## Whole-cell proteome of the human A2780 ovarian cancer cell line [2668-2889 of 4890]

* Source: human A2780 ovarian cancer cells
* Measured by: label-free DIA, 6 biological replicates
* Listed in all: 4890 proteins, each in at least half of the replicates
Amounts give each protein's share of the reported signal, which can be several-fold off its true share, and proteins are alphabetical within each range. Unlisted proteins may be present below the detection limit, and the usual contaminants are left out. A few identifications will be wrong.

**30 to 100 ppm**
* ABI1 – Abl interactor 1 [Q8IZP0]
* ACADSB – Short/branched chain specific acyl-CoA dehydrogenase, mitochondrial [P45954]
* ACP2 – Lysosomal acid phosphatase [P11117]
* ADAM10 – Disintegrin and metalloproteinase domain-containing protein 10 [O14672]
* AKAP8L – A-kinase anchor protein 8-like [Q9ULX6]
* ALKBH5 – RNA demethylase ALKBH5 [Q6P6C2]
* ANAPC7 – Anaphase-promoting complex subunit 7 [Q9UJX3]
* ANK3 – Ankyrin-3 [Q12955]
* ASCC2 – Activating signal cointegrator 1 complex subunit 2 [Q9H1I8]
* ASPSCR1 – Tether containing UBX domain for GLUT4 [Q9BZE9]
* ATG16L1 – Autophagy-related protein 16-1 [Q676U5]
* ATP6V1G1 – V-type proton ATPase subunit G 1 [O75348]
* BAZ1A – Bromodomain adjacent to zinc finger domain protein 1A [Q9NRL2]
* BCL2L13 – Bcl-2-like protein 13 [Q9BXK5]
* BNIP1 – Vesicle transport protein SEC20 [Q12981]
* BTF3L4 – Transcription factor BTF3 homolog 4 [Q96K17]
* CBL – E3 ubiquitin-protein ligase CBL [P22681]
* CC2D1A – Coiled-coil and C2 domain-containing protein 1A [Q6P1N0]
* CCDC43 – Coiled-coil domain-containing protein 43 [Q96MW1]
* CDC42EP5 – Cdc42 effector protein 5 [Q6NZY7]
* CDK4 – Cyclin-dependent kinase 4 [P11802]
* CHD1 – Chromodomain-helicase-DNA-binding protein 1 [O14646]
* CHD8 – Chromodomain-helicase-DNA-binding protein 8 [Q9HCK8]
* CHLSN – Protein cholesin [Q9BRJ6]
* CHM – Rab proteins geranylgeranyltransferase component A 1 [P24386]
* CHMP1A – Charged multivesicular body protein 1a [Q9HD42]
* CHMP2B – Charged multivesicular body protein 2b [Q9UQN3]
* CHRAC1 – Chromatin accessibility complex protein 1 [Q9NRG0]
* CNPY3 – Protein canopy homolog 3 [Q9BT09]
* COA3 – Cytochrome c oxidase assembly factor 3 homolog, mitochondrial [Q9Y2R0]
* COPG2 – Coatomer subunit gamma-2 [Q9UBF2]
* CRNKL1 – Crooked neck-like protein 1 [Q9BZJ0]
* DCTN4 – Dynactin subunit 4 [Q9UJW0]
* DCUN1D5 – DCN1-like protein 5 [Q9BTE7]
* DHRS4 – Dehydrogenase/reductase SDR family member 4 [Q9BTZ2]
* DHX38 – Pre-mRNA-splicing factor ATP-dependent RNA helicase PRP16 [Q92620]
* DIAPH2 – Protein diaphanous homolog 2 [O60879]
* DLX6 – Homeobox protein DLX-6 [P56179]
* DNAJC17 – DnaJ homolog subfamily C member 17 [Q9NVM6]
* DNASE2 – Deoxyribonuclease-2-alpha [O00115]
* DPP9 – Dipeptidyl peptidase 9 [Q86TI2]
* DTX3L – E3 ubiquitin-protein ligase DTX3L [Q8TDB6]
* EGFR – Epidermal growth factor receptor [P00533]
* EIF1 – Eukaryotic translation initiation factor 1 [P41567]
* ELMOD2 – ELMO domain-containing protein 2 [Q8IZ81]
* ENO2 – Gamma-enolase [P09104]
* EPS15 – Epidermal growth factor receptor substrate 15 [P42566]
* ERC1 – ELKS/Rab6-interacting/CAST family member 1 [Q8IUD2]
* ERCC6L – DNA excision repair protein ERCC-6-like [Q2NKX8]
* ERGIC1 – Endoplasmic reticulum-Golgi intermediate compartment protein 1 [Q969X5]
* EXOC8 – Exocyst complex component 8 [Q8IYI6]
* FANCD2 – Fanconi anemia group D2 protein [Q9BXW9]
* FBXL12 – F-box/LRR-repeat protein 12 [Q9NXK8]
* FHL1 – Four and a half LIM domains protein 1 [Q13642]
* FLII – Protein flightless-1 homolog [Q13045]
* FN1 – Fibronectin [P02751]
* GAA – Lysosomal alpha-glucosidase [P10253]
* GALNT1 – Polypeptide N-acetylgalactosaminyltransferase 1 [Q10472]
* GGT1/GGT2P – Glutathione hydrolase 1 proenzyme [P19440]
* GNA11 – Guanine nucleotide-binding protein subunit alpha-11 [P29992]
* GNAQ – Guanine nucleotide-binding protein G(q) subunit alpha [P50148]
* GOLGA2 – Golgin subfamily A member 2 [Q08379]
* GOPC – Golgi-associated PDZ and coiled-coil motif-containing protein [Q9HD26]
* GORASP2 – Golgi reassembly-stacking protein 2 [Q9H8Y8]
* GTF3C2 – General transcription factor 3C polypeptide 2 [Q8WUA4]
* HARS2 – Histidine--tRNA ligase, mitochondrial [P49590]
* HDHD2 – Haloacid dehalogenase-like hydrolase domain-containing protein 2 [Q9H0R4]
* HECTD1 – E3 ubiquitin-protein ligase HECTD1 [Q9ULT8]
* HELLS – Lymphoid-specific helicase [Q9NRZ9]
* HS1BP3 – HCLS1-binding protein 3 [Q53T59]
* IGBP1 – Immunoglobulin-binding protein 1 [P78318]
* INTS13 – Integrator complex subunit 13 [Q9NVM9]
* ITGA1 – Integrin alpha-1 [P56199]
* KNOP1 – Lysine-rich nucleolar protein 1 [Q1ED39]
* LEMD2 – LEM domain-containing protein 2 [Q8NC56]
* LEMD3 – Inner nuclear membrane protein Man1 [Q9Y2U8]
* LEO1 – RNA polymerase-associated protein LEO1 [Q8WVC0]
* LGALS3BP – Galectin-3-binding protein [Q08380]
* LLPH – Protein LLP homolog [Q9BRT6]
* LYAR – Cell growth-regulating nucleolar protein [Q9NX58]
* LZTFL1 – Leucine zipper transcription factor-like protein 1 [Q9NQ48]
* MACF1 – Microtubule-actin cross-linking factor 1, isoforms 1/2/3/4/5 [Q9UPN3]
* MAK16 – Protein MAK16 homolog [Q9BXY0]
* MAN2B1 – Lysosomal alpha-mannosidase [O00754]
* MAP2K1 – Dual specificity mitogen-activated protein kinase kinase 1 [Q02750]
* MBLAC2 – Acyl-coenzyme A thioesterase MBLAC2 [Q68D91]
* MEPCE – 7SK snRNA methylphosphate capping enzyme [Q7L2J0]
* METTL1 – tRNA (guanine-N(7)-)-methyltransferase [Q9UBP6]
* METTL3 – N(6)-adenosine-methyltransferase catalytic subunit METTL3 [Q86U44]
* MINPP1 – Multiple inositol polyphosphate phosphatase 1 [Q9UNW1]
* MLF2 – Myeloid leukemia factor 2 [Q15773]
* MMTAG2 – Multiple myeloma tumor-associated protein 2 [Q9BU76]
* MMUT – Methylmalonyl-CoA mutase, mitochondrial [P22033]
* MORF4L1 – Mortality factor 4-like protein 1 [Q9UBU8]
* MPDZ – Multiple PDZ domain protein [O75970]
* MRPL20 – Large ribosomal subunit protein bL20m [Q9BYC9]
* MRPL39 – Large ribosomal subunit protein mL39 [Q9NYK5]
* MRPL44 – Large ribosomal subunit protein mL44 [Q9H9J2]
* MRPL48 – Large ribosomal subunit protein mL48 [Q96GC5]
* MRPS5 – Small ribosomal subunit protein uS5m [P82675]
* MTFP1 – Mitochondrial fission process protein 1 [Q9UDX5]
* NAA10 – N-alpha-acetyltransferase 10 [P41227]
* NAA16/NAA15 – N-alpha-acetyltransferase 16, NatA auxiliary subunit [Q6N069]
* NAB2 – NGFI-A-binding protein 2 [Q15742]
* NADK2 – NAD kinase 2, mitochondrial [Q4G0N4]
* NAGLU – Alpha-N-acetylglucosaminidase [P54802]
* NCS1 – Neuronal calcium sensor 1 [P62166]
* NELFA – Negative elongation factor A [Q9H3P2]
* NFS1 – Cysteine desulfurase [Q9Y697]
* NID1 – Nidogen-1 [P14543]
* NLRP2 – NACHT, LRR and PYD domains-containing protein 2 [Q9NX02]
* NMD3 – 60S ribosomal export protein NMD3 [Q96D46]
* NOL10 – Nucleolar protein 10 [Q9BSC4]
* NOVA1 – RNA-binding protein Nova-1 [P51513]
* NPC1 – NPC intracellular cholesterol transporter 1 [O15118]
* NPC2 – NPC intracellular cholesterol transporter 2 [P61916]
* NPTN – Neuroplastin [Q9Y639]
* NUP43 – Nucleoporin Nup43 [Q8NFH3]
* OSBP2 – Oxysterol-binding protein 2 [Q969R2]
* OSGEPL1 – tRNA N6-adenosine threonylcarbamoyltransferase, mitochondrial [Q9H4B0]
* OXA1L – Mitochondrial inner membrane protein OXA1L [Q15070]
* PACSIN3 – Protein kinase C and casein kinase substrate in neurons protein 3 [Q9UKS6]
* PAPSS2 – Bifunctional 3'-phosphoadenosine 5'-phosphosulfate synthase 2 [O95340]
* PARN – Poly(A)-specific ribonuclease PARN [O95453]
* PBXIP1 – Pre-B-cell leukemia transcription factor-interacting protein 1 [Q96AQ6]
* PCCB – Propionyl-CoA carboxylase beta chain, mitochondrial [P05166]
* PDHX – Pyruvate dehydrogenase protein X component, mitochondrial [O00330]
* PDXDC1 – Pyridoxal-dependent decarboxylase domain-containing protein 1 [Q6P996]
* PHIP – PH-interacting protein [Q8WWQ0]
* PIGU – GPI-anchor transamidase component PIGU [Q9H490]
* PLEKHA5 – Pleckstrin homology domain-containing family A member 5 [Q9HAU0]
* POGLUT1 – Protein O-glucosyltransferase 1 [Q8NBL1]
* POP4 – Ribonuclease P protein subunit p29 [O95707]
* PPIE – Peptidyl-prolyl cis-trans isomerase E [Q9UNP9]
* PPIL3 – Peptidyl-prolyl cis-trans isomerase-like 3 [Q9H2H8]
* PPP1R9B – Neurabin-2 [Q96SB3]
* PRCC – Proline-rich protein PRCC [Q92733]
* PRIM2 – DNA primase large subunit [P49643]
* PRKCI – Protein kinase C iota type [P41743]
* PRKRA – Interferon-inducible double-stranded RNA-dependent protein kinase activator A [O75569]
* PRMT3 – Protein arginine N-methyltransferase 3 [O60678]
* PROCR – Endothelial protein C receptor [Q9UNN8]
* PRPSAP1 – Phosphoribosyl pyrophosphate synthase-associated protein 1 [Q14558]
* PTER – N-acetyltaurine hydrolase [Q96BW5]
* PTGFRN – Prostaglandin F2 receptor negative regulator [Q9P2B2]
* PTPRA – Receptor-type tyrosine-protein phosphatase alpha [P18433]
* PWP1 – Periodic tryptophan protein 1 homolog [Q13610]
* QRICH1 – Transcriptional regulator QRICH1 [Q2TAL8]
* QSOX2 – Sulfhydryl oxidase 2 [Q6ZRP7]
* RAB1A – Ras-related protein Rab-1A [P62820]
* RACGAP1 – Rac GTPase-activating protein 1 [Q9H0H5]
* RAF1 – RAF proto-oncogene serine/threonine-protein kinase [P04049]
* RBMS2 – RNA-binding motif, single-stranded-interacting protein 2 [Q15434]
* RNF214 – RING finger protein 214 [Q8ND24]
* RNMT – mRNA cap guanine-N(7) methyltransferase [O43148]
* RPIA – Ribose-5-phosphate isomerase [P49247]
* RWDD4 – RWD domain-containing protein 4 [Q6NW29]
* SCML2 – Sex comb on midleg-like protein 2 [Q9UQR0]
* SELENOF – Selenoprotein F [O60613]
* SEPTIN8 – Septin-8 [Q92599]
* SETD3 – Actin-histidine N-methyltransferase [Q86TU7]
* SHMT1 – Serine hydroxymethyltransferase, cytosolic [P34896]
* SHOC2 – Leucine-rich repeat protein SHOC-2 [Q9UQ13]
* SHROOM1 – Protein Shroom1 [Q2M3G4]
* SLC25A20 – Mitochondrial carnitine/acylcarnitine carrier protein [O43772]
* SLC30A7 – Zinc transporter 7 [Q8NEW0]
* SLC4A1AP – Kanadaptin [Q9BWU0]
* SMAP1 – Stromal membrane-associated protein 1 [Q8IYB5]
* SMARCA4 – SWI/SNF-related matrix-associated actin-dependent regulator of chromatin subfamily A member 4 [P51532]
* SMARCE1 – SWI/SNF-related matrix-associated actin-dependent regulator of chromatin subfamily E member 1 [Q969G3]
* SMG6 – Telomerase-binding protein EST1A [Q86US8]
* SMPD4 – Sphingomyelin phosphodiesterase 4 [Q9NXE4]
* SNCG – Gamma-synuclein [O76070]
* SNRPC – U1 small nuclear ribonucleoprotein C [P09234]
* SNTB2 – Beta-2-syntrophin [Q13425]
* SPOUT1 – 28S rRNA (uridine-N(3))-methyltransferase [Q5T280]
* SPRYD4 – SPRY domain-containing protein 4 [Q8WW59]
* SPTLC2 – Serine palmitoyltransferase 2 [O15270]
* SRP19 – Signal recognition particle 19 kDa protein [P09132]
* SRSF5 – Serine/arginine-rich splicing factor 5 [Q13243]
* STX12 – Syntaxin-12 [Q86Y82]
* SYMPK – Symplekin [Q92797]
* SYNJ2BP – Synaptojanin-2-binding protein [P57105]
* TATDN1 – Deoxyribonuclease TATDN1 [Q6P1N9]
* TBC1D13 – TBC1 domain family member 13 [Q9NVG8]
* TFCP2 – Alpha-globin transcription factor CP2 [Q12800]
* THOC3 – THO complex subunit 3 [Q96J01]
* TIMM21 – Mitochondrial import inner membrane translocase subunit Tim21 [Q9BVV7]
* TK1 – Thymidine kinase, cytosolic [P04183]
* TMED1 – Transmembrane emp24 domain-containing protein 1 [Q13445]
* TMED4 – Transmembrane emp24 domain-containing protein 4 [Q7Z7H5]
* TMEM192 – Transmembrane protein 192 [Q8IY95]
* TPM1 – Tropomyosin alpha-1 chain [P09493]
* TRMT1L – tRNA (guanine(27)-N(2))-dimethyltransferase [Q7Z2T5]
* TRNT1 – CCA tRNA nucleotidyltransferase 1, mitochondrial [Q96Q11]
* TTC9C – Tetratricopeptide repeat protein 9C [Q8N5M4]
* TUBGCP2 – Gamma-tubulin complex component 2 [Q9BSJ2]
* U2AF1 – Splicing factor U2AF 35 kDa subunit [Q01081]
* UBE2O – (E3-independent) E2 ubiquitin-conjugating enzyme [Q9C0C9]
* UBE3A – Ubiquitin-protein ligase E3A [Q05086]
* UBQLN4 – Ubiquilin-4 [Q9NRR5]
* UHRF1 – E3 ubiquitin-protein ligase UHRF1 [Q96T88]
* UQCC1 – Ubiquinol-cytochrome c reductase complex assembly factor 1 [Q9NVA1]
* URI1 – Unconventional prefoldin RPB5 interactor 1 [O94763]
* USP19 – Ubiquitin carboxyl-terminal hydrolase 19 [O94966]
* VAMP7 – Vesicle-associated membrane protein 7 [P51809]
* VPS39 – Vam6/Vps39-like protein [Q96JC1]
* VPS45 – Vacuolar protein sorting-associated protein 45 [Q9NRW7]
* VSNL1 – Visinin-like protein 1 [P62760]
* VTA1 – Vacuolar protein sorting-associated protein VTA1 homolog [Q9NP79]
* WDR45 – WD repeat domain phosphoinositide-interacting protein 4 [Q9Y484]
* WDR6 – tRNA (34-2'-O)-methyltransferase regulator WDR6 [Q9NNW5]
* WDR82 – WD repeat-containing protein 82 [Q6UXN9]
* XIAP – E3 ubiquitin-protein ligase XIAP [P98170]
* XPO4 – Exportin-4 [Q9C0E2]
* YLPM1 – YLP motif-containing protein 1 [P49750]
* ZC3H14 – Zinc finger CCCH domain-containing protein 14 [Q6PJT7]
* ZC3H7B – Zinc finger CCCH domain-containing protein 7B [Q9UGR2]
* ZDHHC5 – Palmitoyltransferase ZDHHC5 [Q9C0B5]
* ZMYM2 – Zinc finger MYM-type protein 2 [Q9UBW7]
* ZMYND8 – MYND-type zinc finger-containing chromatin reader ZMYND8 [Q9ULU4]
* ZNHIT2 – Zinc finger HIT domain-containing protein 2 [Q9UHR6]